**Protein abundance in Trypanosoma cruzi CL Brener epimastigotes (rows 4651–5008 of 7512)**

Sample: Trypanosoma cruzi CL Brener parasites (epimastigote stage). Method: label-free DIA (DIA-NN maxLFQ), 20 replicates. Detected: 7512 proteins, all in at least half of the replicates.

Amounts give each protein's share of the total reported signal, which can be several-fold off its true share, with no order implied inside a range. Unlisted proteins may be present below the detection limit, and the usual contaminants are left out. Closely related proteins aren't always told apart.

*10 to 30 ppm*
Tc00.1047053413605.10 (Kinesin, putative) [Q4CMP8]; Tc00.1047053445849.10 (Uncharacterized protein) [Q4CKF8]; Tc00.1047053458015.10 (VHS domain-containing protein) [Q4CNM0]; Tc00.1047053503395.20 (Transmembrane protein) [Q4CSL4]; Tc00.1047053503407.20 (SUMO1/Ulp2, putative) [Q4CPQ0]; Tc00.1047053503431.100 (Chromatin assembly factor 1 subunit B, putative) [Q4D4D5]; Tc00.1047053503445.9 (Retrotransposon hot spot (RHS) protein, putative) [Q4CQP8]; Tc00.1047053503479.49 (U6 snRNA-associated Sm-like protein LSm7p) [Q4D6Z2]; Tc00.1047053503525.40 (FAD-dependent oxidoreductase domain-containing protein 1) [Q4CWS5]; Tc00.1047053503535.9 (Nucleoporin) [Q4CQD3]; Tc00.1047053503557.14 (Heat shock factor binding protein 1) [Q4CR70]; Tc00.1047053503581.20 (Cyclophilin, putative) [Q4CU58].
Tc00.1047053503593.10 (Eukaryotic translation initiation factor eIF-4E, putative) [Q4D511]; Tc00.1047053503603.20 (Uncharacterized protein) [Q4CNE0]; Tc00.1047053503643.20 (Cyclic nucleotide-binding domain-containing protein) [Q4CY04]; Tc00.1047053503689.40 (Exportin-7/Ran-binding protein 17 TPR repeats domain-containing protein) [Q4CV33]; Tc00.1047053503733.70 (Phosphoacetylglucosamine mutase) [Q4DA33]; Tc00.1047053503733.80 (Uncharacterized protein) [Q4DA32]; Tc00.1047053503791.40 (Dihydrouridine synthase, putative) [Q4CS79]; Tc00.1047053503823.40 (Glycosyl hydrolase-like protein, putative) [Q4DLH7]; Tc00.1047053503829.30 (Uncharacterized protein) [Q4D1T2]; Tc00.1047053503847.90 (ABC1 protein, putative) [Q4D6S2]; Tc00.1047053503881.20 (GDP-mannose 4,6 dehydratase, putative) [Q4CYB9]; Tc00.1047053503885.90 (Guanine nucleotide-binding protein subunit beta-like protein) [Q4D4J8].
Tc00.1047053503893.150 (Carbohydrate-binding/sugar hydrolysis domain-containing protein) [Q4DL34]; Tc00.1047053503893.80 (NADH-ubiquinone oxidoreductase 20 kDa subunit, mitochondrial, putative) [Q4CZP4]; Tc00.1047053503899.70 (WW domain-containing protein) [Q4DEK0]; Tc00.1047053503917.40 (B30.2/SPRY domain-containing protein) [Q4D073]; Tc00.1047053503945.40 (6-phosphogluconolactonase) [Q4CQA8]; Tc00.1047053503995.30 (Uncharacterized protein) [Q4CW32]; Tc00.1047053504009.20 (Uncharacterized protein) [Q4D1F7]; Tc00.1047053504023.10 (Histone RNA hairpin-binding protein RNA-binding domain-containing protein) [Q4CNM2]; Tc00.1047053504029.70 (Uncharacterized protein) [Q4D515]; Tc00.1047053504057.50 (Ubiquitin-like domain-containing protein) [Q4DSF1]; Tc00.1047053504057.70 (CCHC-type domain-containing protein) [Q4DSE8]; Tc00.1047053504089.40 (Long-chain-fatty acid-CoA ligase protein, putative) [Q4DE58].
Tc00.1047053504129.40 (Protein phosphatase) [Q4CSE9]; Tc00.1047053504137.30 (Uncharacterized protein) [Q4DHL8]; Tc00.1047053504147.340 (Immunodominant antigen) [Q4DZL5]; Tc00.1047053504153.370 (Uncharacterized protein) [Q4E2P7]; Tc00.1047053504159.70 (Haloacid dehalogenase-like hydrolase) [Q4D763]; Tc00.1047053504163.20 (Uncharacterized protein) [Q4D4S2]; Tc00.1047053504177.30 (Uncharacterized protein) [Q4CT77]; Tc00.1047053504247.10 (Uncharacterized protein) [Q4D0K7]; Tc00.1047053504425.100 (Uncharacterized protein) [Q4DFN6]; Tc00.1047053504643.30 (Ubiquitin-conjugating enzyme E2 H) [Q4CT68]; Tc00.1047053504817.20 (PDZ domain-containing protein) [Q4CPD2]; Tc00.1047053504867.110 (SAM-dependent methyltransferase TRM5/TYW2-type domain-containing protein) [Q4DEH5].
Tc00.1047053504867.99 (Uncharacterized protein) [Q4DEH6]; Tc00.1047053505051.20 (Checkpoint protein) [Q4CPI1]; Tc00.1047053505171.10 (Phospholipid-transporting ATPase) [Q4D911]; Tc00.1047053505971.10 (Hexosyltransferase) [Q4CS30]; Tc00.1047053505987.60 (Uncharacterized protein) [Q4CY13]; Tc00.1047053505999.50 (Uncharacterized protein) [Q4DNW2]; Tc00.1047053506001.90 (Retrotransposon hot spot (RHS) protein, putative) [Q4DII2]; Tc00.1047053506127.90 (WASH complex subunit strumpellin) [Q4DP91]; Tc00.1047053506135.70 (Uncharacterized protein) [Q4DAZ1]; Tc00.1047053506175.60 (GTPase activator protein, putative) [Q4DET3]; Tc00.1047053506175.90 (Uncharacterized protein) [Q4DET0]; Tc00.1047053506181.10 (Basal body-orientation factor 1) [Q4DHK4].
Tc00.1047053506193.10 (J domain-containing protein) [Q4D2P6]; Tc00.1047053506211.190 (C-type lectin domain-containing protein) [Q4DYJ9]; Tc00.1047053506227.180 (Small Rab GTP binding protein, putative) [Q4DSV2]; Tc00.1047053506227.190 (Uncharacterized protein) [Q4DSV1]; Tc00.1047053506227.240 (B-block binding subunit of TFIIIC domain-containing protein) [Q4DSU5]; Tc00.1047053506229.60 (Uncharacterized protein) [Q4D4P9]; Tc00.1047053506247.120 (AAA+ ATPase domain-containing protein) [Q4E143]; Tc00.1047053506247.450 (ESF1 RRM domain-containing protein) [Q4E109]; Tc00.1047053506249.60 (Ribosome biogenesis protein NSA2 homolog) [Q4CX08]; Tc00.1047053506289.74 (Chaperone DnaJ protein, putative) [Q4DVZ4]; Tc00.1047053506297.120 (PUB domain-containing protein) [Q4E0Q7]; Tc00.1047053506297.20 (Uncharacterized protein) [Q4E0R6].
Tc00.1047053506303.50 (UDP-glucose 4-epimerase) [Q4DN47]; Tc00.1047053506363.130 (tRNA (Uracil-5-)-methyltransferase) [Q4DAH6]; Tc00.1047053506367.20 (Xrn1 N-terminal domain-containing protein) [Q4DFX3]; Tc00.1047053506401.300 (PH-like domain-containing protein) [Q4E3R5]; Tc00.1047053506413.30 (40S ribosomal protein S33, putative) [Q4CXV6]; Tc00.1047053506425.100 (Uncharacterized protein) [Q4DM47]; Tc00.1047053506425.20 (Uncharacterized protein) [Q4DM55]; Tc00.1047053506425.70 (Uncharacterized protein) [Q4DM50]; Tc00.1047053506435.20 (Uncharacterized protein) [Q4E330]; Tc00.1047053506437.30 (Amastin, putative) [Q4CQ13]; Tc00.1047053506441.10 (Uncharacterized protein) [Q4CSI3]; Tc00.1047053506443.50 (Uncharacterized protein) [Q4DMF4].
Tc00.1047053506459.270 (Uncharacterized protein) [Q4E183]; Tc00.1047053506479.60 (Kinesin heavy chain, putative) [Q4DIA6]; Tc00.1047053506483.10 (Class 3 lipase, putative) [Q4D3Y4]; Tc00.1047053506495.10 (tRNA N(3)-methylcytidine methyltransferase) [Q4D327]; Tc00.1047053506519.120 (Uncharacterized protein) [Q4DFE8]; Tc00.1047053506519.90 (Uncharacterized protein) [Q4DFF1]; Tc00.1047053506525.40 (Syntaxin 5, putative) [Q4DK29]; Tc00.1047053506529.100 (RING-type domain-containing protein) [Q4E5S0]; Tc00.1047053506529.224 (Uncharacterized protein) [Q4E5Q8]; Tc00.1047053506529.60 (Uncharacterized protein) [Q4E5S4]; Tc00.1047053506529.90 (Puromycin-sensitive aminopeptidase-like protein, putative) [Q4E5S1]; Tc00.1047053506531.40 (Helicase) [Q4D983].
Tc00.1047053506557.30 (Glycoside hydrolase family 65 central catalytic domain-containing protein) [Q4CSI4]; Tc00.1047053506559.180 (Uncharacterized protein) [Q4E5B3]; Tc00.1047053506559.260 (RNA helicase) [Q4E5A4]; Tc00.1047053506559.454 (GTP-binding protein, putative) [Q4E583]; Tc00.1047053506559.517 (Nucleoporin SEH1) [Q4E5C9]; Tc00.1047053506563.10 (Pumilio/PUF RNA binding protein 9, putative) [Q4DQP5]; Tc00.1047053506573.40 (Coenzyme Q-binding protein COQ10 START domain-containing protein) [Q4D3J8]; Tc00.1047053506575.9 (Uncharacterized protein) [Q4D7W9]; Tc00.1047053506577.5 (Uncharacterized protein) [Q4DR93]; Tc00.1047053506579.70 (Uncharacterized protein) [Q4DAY0]; Tc00.1047053506583.10 (Small nuclear ribonucleoprotein, putative) [Q4CWR6]; Tc00.1047053506619.30 (Flagellar attachment zone protein 1 conserved domain-containing protein) [Q4DE24].
Tc00.1047053506625.190 (Uncharacterized protein) [Q4DUC3]; Tc00.1047053506625.210 (Uncharacterized protein) [Q4DUC1]; Tc00.1047053506633.80 (EIF3F/CSN6-like C-terminal domain-containing protein) [Q4D8Q5]; Tc00.1047053506635.30 (IQ calmodulin-binding motif containing protein) [Q4DIR0]; Tc00.1047053506635.44 (Uncharacterized protein) [Q4DFZ4]; Tc00.1047053506697.30 (non-specific serine/threonine protein kinase) [Q4D396]; Tc00.1047053506743.180 (Recombination initiation protein NBS1, putative) [Q4DPN7]; Tc00.1047053506753.130 (Rhodanese domain-containing protein) [Q4DLX8]; Tc00.1047053506753.90 (Uncharacterized protein) [Q4DLY2]; Tc00.1047053506775.110 (START domain-containing protein) [Q4DRH3]; Tc00.1047053506789.160 (Uncharacterized protein) [Q4DZX3]; Tc00.1047053506793.90 (Uncharacterized protein) [Q4DDH0].
Tc00.1047053506821.150 (Haloacid dehalogenase-like hydrolase) [Q4DNN0]; Tc00.1047053506825.60 (Uncharacterized protein) [Q4DZF6]; Tc00.1047053506851.10 (non-specific serine/threonine protein kinase) [Q4CVU2]; Tc00.1047053506855.150 (Uncharacterized protein) [Q4E1S9]; Tc00.1047053506855.320 (Uncharacterized protein) [Q4E1R4]; Tc00.1047053506855.60 (Uncharacterized protein) [Q4E1T8]; Tc00.1047053506857.80 (Kinesin, putative) [Q4D9J2]; Tc00.1047053506859.49 (Uncharacterized protein) [Q4DVG9]; Tc00.1047053506871.20 (Uncharacterized protein) [Q4DNL1]; Tc00.1047053506883.80 (tRNA (guanine-N(7)-)-methyltransferase) [Q4D564]; Tc00.1047053506885.200 (C3H1-type domain-containing protein) [Q4E4I1]; Tc00.1047053506891.10 (Metal-binding domain-containing protein) [Q4CTI0].
Tc00.1047053506947.80 (Protein arginine N-methyltransferase domain-containing protein) [Q4DA23]; Tc00.1047053506957.80 (Uncharacterized protein) [Q4DKZ5]; Tc00.1047053506983.30 (Uncharacterized protein) [Q4CYU5]; Tc00.1047053507001.80 (Short/branched chain specific acyl-CoA dehydrogenase, mitochondrial) [Q4DF20]; Tc00.1047053507007.20 (FPL domain-containing protein) [Q4DH52]; Tc00.1047053507007.34 (Uncharacterized protein) [Q4DH50]; Tc00.1047053507017.70 (rRNA adenine N(6)-methyltransferase) [Q4DFD8]; Tc00.1047053507027.40 (Vacuolar protein sorting-associated protein 26) [Q4CZY0]; Tc00.1047053507031.150 (Uncharacterized protein) [Q4DS95]; Tc00.1047053507053.160 (PX domain-containing protein) [Q4DTI9]; Tc00.1047053507093.200 (Kringle domain-containing protein) [Q4E1N7]; Tc00.1047053507093.210 (Myosin heavy chain, putative) [Q4E1N6].
Tc00.1047053507103.29 (Uncharacterized protein) [Q4CP14]; Tc00.1047053507143.50 (DRBM domain-containing protein) [Q4DD23]; Tc00.1047053507389.30 (Uncharacterized protein) [Q4D0I8]; Tc00.1047053507473.30 (Trans-sialidase, putative) [Q4CWN6]; Tc00.1047053507485.110 (Uncharacterized protein) [Q4DDC9]; Tc00.1047053507509.40 (Protein kinase domain-containing protein) [Q4D3X9]; Tc00.1047053507513.80 (ISWI complex protein) [Q4D915]; Tc00.1047053507521.30 (Multifunctional methyltransferase subunit TRM112) [Q4DND4]; Tc00.1047053507521.60 (NADAR domain-containing protein) [Q4DND0]; Tc00.1047053507559.60 (ODAD1 central coiled coil region domain-containing protein) [Q4DAG7]; Tc00.1047053507603.180 (Ubiquitin hydrolase, putative) [Q4DW10]; Tc00.1047053507603.190 (Uncharacterized protein) [Q4DW09].
Tc00.1047053507615.80 (DUF4460 domain-containing protein) [Q4DN28]; Tc00.1047053507631.20 (Uncharacterized protein) [Q4CRY3]; Tc00.1047053507641.220 (SET domain-containing protein) [Q4DYQ3]; Tc00.1047053507641.80 (5'-3' exonuclease XRND, putative) [Q4DYR8]; Tc00.1047053507663.70 (TATA element modulatory factor 1 TATA binding domain-containing protein) [Q4D4M0]; Tc00.1047053507711.250 (Uncharacterized protein) [Q4DZQ3]; Tc00.1047053507757.50 (Serine/threonine-protein phosphatase) [Q4D2Y7]; Tc00.1047053507801.160 (Uncharacterized protein) [Q4DPK9]; Tc00.1047053507829.10 (Calpain-like cysteine peptidase, putative) [Q4CQB4]; Tc00.1047053507851.60 (Uncharacterized protein) [Q4D364]; Tc00.1047053507883.60 (PCI domain-containing protein) [Q4D4A5]; Tc00.1047053507887.30 (Endonuclease/exonuclease/phosphatase domain-containing protein) [Q4CTT6].
Tc00.1047053507969.54 (Uncharacterized protein) [Q4D541]; Tc00.1047053507997.70 (FAM91 N-terminal domain-containing protein) [Q4D5R8]; Tc00.1047053507997.80 (Uncharacterized protein) [Q4D5R7]; Tc00.1047053508045.4 (Uncharacterized protein) [Q4DIP6]; Tc00.1047053508045.79 (Spliceosomal U5 snRNP-specific protein, putative) [Q4DIN8]; Tc00.1047053508141.20 (Coiled-coil domain-containing protein 39) [Q4D642]; Tc00.1047053508153.1090 (Uncharacterized protein) [Q4E5Y6]; Tc00.1047053508153.190 (Kinesin, putative) [Q4E671]; Tc00.1047053508153.310 (Protein kinase, putative) [Q4E659]; Tc00.1047053508153.560 (Right handed beta helix domain-containing protein) [Q4E636]; Tc00.1047053508173.240 (Phosphatidylinositol-glycan biosynthesis class X protein) [Q4DV63]; Tc00.1047053508181.80 (Uncharacterized protein) [Q4DRA0].
Tc00.1047053508183.4 (aspartyl aminopeptidase) [Q4CPK8]; Tc00.1047053508207.90 (Uncharacterized protein) [Q4DVM6]; Tc00.1047053508213.40 (RRM domain-containing protein) [Q4CTH4]; Tc00.1047053508231.30 (Serine/threonine-protein kinase TOR) [Q4DW68]; Tc00.1047053508273.70 (Ubiquitin-like domain-containing protein) [Q4DAJ4]; Tc00.1047053508307.100 (PIG-P domain-containing protein) [Q4DRY5]; Tc00.1047053508323.40 (Uncharacterized protein) [Q4DFM0]; Tc00.1047053508351.10 (fructose-bisphosphatase) [Q4CUP1]; Tc00.1047053508355.240 (Uncharacterized protein) [Q4E3A5]; Tc00.1047053508355.300 (Uncharacterized protein) [Q4E399]; Tc00.1047053508407.10 (Membrane associated protein, putative) [Q4CLT0]; Tc00.1047053508409.100 (SNF2 DNA repair protein) [Q4DWT5].
Tc00.1047053508409.90 (Basal body protein) [Q4DWT6]; Tc00.1047053508441.80 (Mitochondrial processing peptidase alpha subunit, putative) [Q4DB75]; Tc00.1047053508461.250 (ATP-dependent RNA helicase) [Q4E4T6]; Tc00.1047053508461.560 (Uncharacterized protein) [Q4E4Q3]; Tc00.1047053508461.60 (Synaptojanin (N-terminal domain), putative) [Q4E4V9]; Tc00.1047053508469.20 (Uncharacterized protein) [Q4CW05]; Tc00.1047053508515.100 (Uncharacterized protein) [Q4DM68]; Tc00.1047053508515.110 (WASH complex subunit 7) [Q4DM67]; Tc00.1047053508533.40 (Ecotin-like protein 2) [Q4D4Y5]; Tc00.1047053508547.40 (Uncharacterized protein) [Q4DRG2]; Tc00.1047053508647.120 (Anaphase-promoting complex subunit 4-like WD40 domain-containing protein) [Q4DV51]; Tc00.1047053508717.56 (Uncharacterized protein) [Q4D9H4].
Tc00.1047053508731.20 (AB hydrolase-1 domain-containing protein) [Q4CWX5]; Tc00.1047053508737.140 (DNA-directed RNA polymerase III subunit RPC3) [Q4DTH2]; Tc00.1047053508779.70 (Phytanoyl-CoA dioxygenase) [Q4D0W8]; Tc00.1047053508815.30 (DNA repair protein, putative) [Q4DMK1]; Tc00.1047053508823.110 (REH2 DRSM domain-containing protein) [Q4D6I0]; Tc00.1047053508831.20 (Conserved oligomeric Golgi complex subunit 8) [Q4DX27]; Tc00.1047053508837.180 (DNA polymerase) [Q4DUF0]; Tc00.1047053508857.90 (C2H2-type domain-containing protein) [Q4DLM1]; Tc00.1047053508865.4 (Protein phosphatase 2C, putative) [Q4D7R5]; Tc00.1047053508879.70 (2Fe-2S ferredoxin-type domain-containing protein) [Q4DXE9]; Tc00.1047053508891.50 (Uncharacterized protein) [Q4DJN6]; Tc00.1047053508909.40 (Cell division control protein) [Q4E1M0].
Tc00.1047053508919.90 (J domain-containing protein) [Q4DL74]; Tc00.1047053508933.20 (Dihydrolipoamide dehydrogenase, putative) [Q4CX42]; Tc00.1047053508987.30 (Protein kinase, putative) [Q4CZA3]; Tc00.1047053509023.170 (Uncharacterized protein) [Q4DRM9]; Tc00.1047053509023.60 (RING-type E3 ubiquitin transferase) [Q4DRP0]; Tc00.1047053509153.20 (Uncharacterized protein) [Q4DLS8]; Tc00.1047053509157.90 (Uncharacterized protein) [Q4DTD7]; Tc00.1047053509161.110 (J domain-containing protein) [Q4DBB1]; Tc00.1047053509161.140 (Sulfite exporter TauE/SafE) [Q4DBA7]; Tc00.1047053509203.50 (Uncharacterized protein) [Q4D8L6]; Tc00.1047053509257.10 (Trans-sialidase, putative) [Q4CRD5]; Tc00.1047053509267.20 (Uncharacterized protein) [Q4DDK3].
Tc00.1047053509319.50 (Uncharacterized protein) [Q4D895]; Tc00.1047053509319.60 (Endo/exonuclease Mre11, putative) [Q4D894]; Tc00.1047053509331.60 (SET domain-containing protein) [Q4DQY4]; Tc00.1047053509395.30 (Exportin-T) [Q4DJR4]; Tc00.1047053509429.220 (Mannosyltransferase) [Q4E0K7]; Tc00.1047053509471.10 (Leucine zipper transcription factor-like protein 1) [Q4CZH9]; Tc00.1047053509537.40 (Kinetoplastid kinetochore protein 14) [Q4DBS9]; Tc00.1047053509567.10 (Uncharacterized protein) [Q4CZU5]; Tc00.1047053509569.60 (Uncharacterized protein) [Q4DKT1]; Tc00.1047053509595.30 (Uncharacterized protein) [Q4D2B7]; Tc00.1047053509641.40 (Uncharacterized protein) [Q4D705]; Tc00.1047053509643.40 (Uncharacterized protein) [Q4DBN6].
Tc00.1047053509649.50 (Uncharacterized protein) [Q4CYA4]; Tc00.1047053509693.190 (ABC transporter, putative) [Q4DRB2]; Tc00.1047053509713.30 (Nodulin-like domain-containing protein) [Q4CUF8]; Tc00.1047053509715.104 (Protein kinase, putative) [Q4DGE6]; Tc00.1047053509715.23 (RNA-binding protein, putative) [Q4DGF4]; Tc00.1047053509733.10 (Uncharacterized protein) [Q4DWD3]; Tc00.1047053509733.180 (Adenylate kinase, putative) [Q4DWB4]; Tc00.1047053509733.60 (Uncharacterized protein) [Q4DWC8]; Tc00.1047053509741.40 (Longin domain-containing protein) [Q4CVI5]; Tc00.1047053509749.30 (Uncharacterized protein) [Q4CPE0]; Tc00.1047053509791.110 (Uncharacterized protein) [Q4DNI5]; Tc00.1047053509823.4 (C2 domain-containing protein) [Q4CTT2].
Tc00.1047053509859.30 (Uncharacterized protein) [Q4D4Y1]; Tc00.1047053509911.70 (Mu-adaptin 4, putative) [Q4DFQ1]; Tc00.1047053509941.110 (Condensin subunit 1, putative) [Q4DKB2]; Tc00.1047053509951.40 (Uncharacterized protein) [Q4CRQ3]; Tc00.1047053509965.350 (HECT-type E3 ubiquitin transferase) [Q4E0S6]; Tc00.1047053509965.400 (Uncharacterized protein) [Q4E0S0]; Tc00.1047053509967.160 (Epsilon tubulin, putative) [Q4DLN2]; Tc00.1047053509979.40 (RanBP2-type domain-containing protein) [Q4E2E5]; Tc00.1047053510001.59 (Uncharacterized protein) [Q4CY83]; Tc00.1047053510089.70 (PIF1 helicase-like protein) [Q4DR02]; Tc00.1047053510101.290 (MIF4G domain-containing protein) [Q4E3N2]; Tc00.1047053510101.480 (Uncharacterized protein) [Q4E3L4].
Tc00.1047053510143.10 (FHA domain-containing protein) [Q4DAT8]; Tc00.1047053510187.130 (Uncharacterized protein) [Q4E4D8]; Tc00.1047053510187.394 (PARP-type domain-containing protein) [Q4E4B2]; Tc00.1047053510187.448 (SEC7 domain-containing protein) [Q4E4A6]; Tc00.1047053510187.510 (Importin N-terminal domain-containing protein) [Q4E4A0]; Tc00.1047053510225.40 (Uncharacterized protein) [Q4CXU6]; Tc00.1047053510243.100 (Chloride channel protein, putative) [Q4D813]; Tc00.1047053510311.60 (Uncharacterized protein) [Q4DTF7]; Tc00.1047053510315.4 (Uncharacterized protein) [Q4CRT1]; Tc00.1047053510323.120 (Kinesin, putative) [Q4D9B1]; Tc00.1047053510329.100 (Leucine-rich repeat protein, putative) [Q4E3K3]; Tc00.1047053510339.7 (Uncharacterized protein) [Q4DA77].
Tc00.1047053510351.40 (ATP-dependent RNA helicase) [Q4D8Z6]; Tc00.1047053510381.40 (ERGIC and golgi family 3) [Q4CYV1]; Tc00.1047053510381.70 (Pyruvate dehydrogenase (Lipoamide) kinase) [Q4CYU8]; Tc00.1047053510407.40 (EF-hand domain-containing protein) [Q4D7E1]; Tc00.1047053510437.70 (Uncharacterized protein) [Q4D119]; Tc00.1047053510439.50 (Uncharacterized protein) [Q4CU96]; Tc00.1047053510445.20 (Chromosomal passenger protein) [Q4CSC7]; Tc00.1047053510481.90 (Uncharacterized protein) [Q4DBL4]; Tc00.1047053510513.80 (Hook complex protein, conserved) [Q4D216]; Tc00.1047053510525.60 (Pre-mRNA-splicing factor 18) [Q4D6W3]; Tc00.1047053510527.9 (Kinesin, putative) [Q4CMU0]; Tc00.1047053510577.40 (Ribosomal protein L30 ferredoxin-like fold domain-containing protein) [Q4CV16].
Tc00.1047053510611.30 (Kinesin, putative) [Q4D8E2]; Tc00.1047053510647.10 (Uncharacterized protein) [Q4CTS9]; Tc00.1047053510647.20 (Uncharacterized protein) [Q4CTS8]; Tc00.1047053510657.100 (Vesicle tethering protein Uso1/P115-like head domain-containing protein) [Q4DS29]; Tc00.1047053510657.90 (Ribosome biogenesis protein NOP53) [Q4DS30]; Tc00.1047053510661.240 (EF-hand domain-containing protein) [Q4DUH0]; Tc00.1047053510735.90 (Flagellar attachment zone protein 1 conserved domain-containing protein) [Q4D3W7]; Tc00.1047053510741.80 (riboflavin kinase) [Q4DRL7]; Tc00.1047053510745.20 (tRNA/rRNA methyltransferase SpoU type domain-containing protein) [Q4CTC5]; Tc00.1047053510747.26 (Uncharacterized protein) [Q4DLF8]; Tc00.1047053510759.170 (Uncharacterized protein) [Q4DS76]; Tc00.1047053510769.110 (Probable ubiquitin carboxyl-terminal hydrolase MINDY-4) [Q4DST5].
Tc00.1047053510841.20 (C2H2-type domain-containing protein) [Q4CNW9]; Tc00.1047053510857.50 (Lipoate-protein ligase, putative) [Q4D021]; Tc00.1047053510863.20 (Uncharacterized protein) [Q4CTT4]; Tc00.1047053510879.150 (Thioredoxin domain-containing protein) [Q4DJW8]; Tc00.1047053510879.60 (Ubiquitin-related modifier 1 homolog) [Q4DJX7]; Tc00.1047053510901.110 (Arf-GAP domain-containing protein) [Q4DXC4]; Tc00.1047053510911.14 (Miltefosine transporter beta subunit) [Q4CZF4]; Tc00.1047053510941.20 (Cilia- and flagella-associated protein 58 central coiled coil domain-containing protein) [Q4CT94]; Tc00.1047053510943.80 (ABC transporter, putative) [Q4DRT5]; Tc00.1047053510969.30 (Uncharacterized protein) [Q4CNT2]; Tc00.1047053510973.9 (Uncharacterized protein) [Q4CQZ4]; Tc00.1047053511003.90 (Uncharacterized protein) [Q4DNU1].
Tc00.1047053511019.13 (Retrotransposon hot spot (RHS) protein, putative) [Q4DI33]; Tc00.1047053511037.40 (PSP1 C-terminal domain-containing protein) [Q4CVP9]; Tc00.1047053511045.10 (Uncharacterized protein) [Q4CW71]; Tc00.1047053511109.20 (Signal recognition particle receptor subunit beta) [Q4DFN4]; Tc00.1047053511127.240 (Uncharacterized protein) [Q4E3Z9]; Tc00.1047053511131.50 (Pre-mRNA processing factor 4 (PRP4)-like domain-containing protein) [Q4DA63]; Tc00.1047053511167.100 (Optic atrophy 3 protein (OPA3)) [Q4DHC8]; Tc00.1047053511167.80 (ATP-dependent DNA helicase) [Q4DHD0]; Tc00.1047053511189.84 (Peptidase S1 domain-containing protein) [Q4D850]; Tc00.1047053511215.110 (Uncharacterized protein) [Q4DIF7]; Tc00.1047053511215.40 (Mitochondrial RNA binding complex 1 subunit) [Q4DIG3]; Tc00.1047053511245.140 (Elongation of fatty acids protein) [Q4DUK6].
Tc00.1047053511245.240 (Serine/threonine protein kinase, putative) [Q4DUJ7]; Tc00.1047053511267.24 (C3H1-type domain-containing protein) [Q4CY10]; Tc00.1047053511269.60 (Vacuolar protein sorting complex subunit, putative) [Q4D4Z8]; Tc00.1047053511277.510 (Uncharacterized protein) [Q4E5E2]; Tc00.1047053511277.590 (Activator of Hsp90 ATPase AHSA1-like N-terminal domain-containing protein) [Q4E5D5]; Tc00.1047053511283.310 (Leucine-rich repeat protein (LRRP)) [Q4E2S9]; Tc00.1047053511287.34 (WW domain-containing protein) [Q4DJ09]; Tc00.1047053511317.40 (Uncharacterized protein) [Q4D7X4]; Tc00.1047053511317.70 (RNA-binding protein) [Q4D7X1]; Tc00.1047053511367.180 (Uncharacterized protein) [Q4DYH4]; Tc00.1047053511367.190 (Ubiquitin-like domain-containing protein) [Q4DYH3]; Tc00.1047053511421.20 (Uncharacterized protein) [Q4DWR1].
Tc00.1047053511431.90 (Uncharacterized protein) [Q4DGA7]; Tc00.1047053511445.30 (Pep3/Vps18 beta-propeller domain-containing protein) [Q4DIY9]; Tc00.1047053511461.4 (Uncharacterized protein) [Q4D3Z1]; Tc00.1047053511481.60 (RNA helicase) [Q4D1V7]; Tc00.1047053511495.20 (SAM domain-containing protein) [Q4CNQ2]; Tc00.1047053511507.50 (GPI mannosyltransferase 1) [Q4DB13]; Tc00.1047053511509.21 (Uncharacterized protein) [Q4D0N4]; Tc00.1047053511523.40 (Uncharacterized protein) [Q4D4V2]; Tc00.1047053511543.40 (Uncharacterized protein) [Q4CY95]; Tc00.1047053511683.20 (Uncharacterized protein) [Q4CN85]; Tc00.1047053511691.30 (Ubiquitin activating enzyme, putative) [Q4CRW8]; Tc00.1047053511693.110 (Uncharacterized protein) [Q4DG50].
Tc00.1047053511731.50 (RNA helicase) [Q4D7G0]; Tc00.1047053511737.20 (Arf3-interacting protein 1 N-terminal domain-containing protein) [Q4D5Z4]; Tc00.1047053511737.60 (SH3 domain-containing protein) [Q4D5Z0]; Tc00.1047053511807.50 (Uncharacterized protein) [Q4E1E0]; Tc00.1047053511817.20 (C3H1-type domain-containing protein) [Q4DYC5]; Tc00.1047053511817.260 (Uncharacterized protein) [Q4DYA0]; Tc00.1047053511821.130 (Right handed beta helix domain-containing protein) [Q4DQT4]; Tc00.1047053511867.40 (Uncharacterized protein) [Q4DKR2]; Tc00.1047053511907.320 (tRNA/rRNA methyltransferase SpoU type domain-containing protein) [Q4DY59]; Tc00.1047053511909.70 (UBA domain-containing protein) [Q4D4W8].